Staphylococcus aureus mnhD1 Na(+)/H(+) antiporter subunit D1

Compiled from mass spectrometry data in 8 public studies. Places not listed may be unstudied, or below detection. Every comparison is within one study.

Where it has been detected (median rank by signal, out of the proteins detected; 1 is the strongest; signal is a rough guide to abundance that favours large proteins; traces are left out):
cultured cells  no. 830 of 1500 (6 studies, 150 to 1000)

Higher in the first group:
crizotinib (0.5x MIC, 2 h) vs untreated [S. aureus Newman cultured in TSB]: 1.8-fold (n=3)
A549 cell infection environment vs TSB medium [ciprofloxacin-resistant Staphylococcus aureus (strain NCTC 8325 background)]: 2-fold (n=3)
A549 cell infection environment vs TSB medium [ciprofloxacin-sensitive Staphylococcus aureus (strain NCTC 8325 background)]: 1.6-fold (n=3)
monensin-resistant mutant 2 vs susceptible parent strain [Staphylococcus aureus USA300 JE2 strains grown in Mueller-Hinton broth]: 2.4-fold (n=2)
monensin-resistant mutant 4 vs susceptible parent strain [Staphylococcus aureus USA300 JE2 strains grown in Mueller-Hinton broth]: 1.6-fold (n=2)
6 µM L15 (5 h) vs DMSO [Staphylococcus aureus USA300 Lac (JE2) cells]: 1.7-fold (n=4)

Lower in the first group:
16 h vs 3 h of growth [cells of Staphylococcus aureus USA300 LAC grown in TSB]: 1.6-fold (n=4)